Mus musculus Cilia- and flagella-associated protein 74 (Cfap74)

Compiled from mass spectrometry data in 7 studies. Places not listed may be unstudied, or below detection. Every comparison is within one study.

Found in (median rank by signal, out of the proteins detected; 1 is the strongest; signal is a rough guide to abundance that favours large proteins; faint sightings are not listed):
• testis  #2700 of 7200 (2 studies)
• sperm  #2500 of 4600 (2 studies, 2400 to 2600)
• round spermatids  #3200 of 6100 (2 studies, 2900 to 3400)
• ovary  #4300 of 7900 (1 study)

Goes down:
• round spermatids vs late diplotene spermatocytes — sorted male germ cells from mouse testis — 1.7x (n=3)